# Homo sapiens SPSB2 (SPRY domain-containing SOCS box protein 2) [Q99619]

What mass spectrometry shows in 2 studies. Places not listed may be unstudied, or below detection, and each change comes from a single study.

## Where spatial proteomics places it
nucleus (UniProt gives cytoplasm and cytosol)  NCI-H1975 cells

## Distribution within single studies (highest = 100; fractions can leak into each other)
REH cells 100, Kasumi-2 cells 98, COG-LL-402h cells 95, PF-382 cells 94, down to COG-LL-355h cells 34

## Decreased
human NCI-H1944 lung adenocarcinoma cells | IFN-γ (48 h) vs no IFN-γ, both with negative control siRNA | 1.3× (n=3)
human NCI-H1944 lung adenocarcinoma cells | IFN-γ (24 h) vs no IFN-γ, both with PTP4A1 siRNA | 1.3× (n=3)
human NCI-H1944 lung adenocarcinoma cells | IFN-γ (48 h) vs no IFN-γ, both with PTP4A1 siRNA | 1.3× (n=3)